# wos2 (Protein wos2) in Schizosaccharomyces pombe [Q11118]

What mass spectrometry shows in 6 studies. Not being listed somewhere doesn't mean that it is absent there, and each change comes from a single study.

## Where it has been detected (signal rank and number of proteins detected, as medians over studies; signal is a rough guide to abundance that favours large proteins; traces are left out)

• cultured cells: rank 330 of 1800 (4 studies, 270 to 390)

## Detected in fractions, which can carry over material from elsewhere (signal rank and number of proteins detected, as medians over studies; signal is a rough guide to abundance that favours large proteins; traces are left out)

• cultured cells, culture medium: rank 80 of 2800 (1 study)

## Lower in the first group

• phosphate-free medium for 24 h vs before starvation, in Schizosaccharomyces pombe whole-cell lysates: 1.5×